Complement component c3b, tandem duplicate 2 (c3b.2), Danio rerio

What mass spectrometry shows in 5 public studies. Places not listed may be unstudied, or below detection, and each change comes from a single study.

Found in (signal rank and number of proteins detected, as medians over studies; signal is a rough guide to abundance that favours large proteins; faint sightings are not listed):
  sperm	#320 of 4700 (1 study)
  embryo	#1500 of 3800 (1 study)
  liver	#2400 of 5200 (1 study)
  larval trunk	#2900 of 5700 (1 study)

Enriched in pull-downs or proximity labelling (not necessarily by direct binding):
  AHA-labeled (4 mM, 48 h) vs unlabeled control [BONCAT (DBCO-agarose click) pull-downs from whole zebrafish larvae]: 15x (n=3)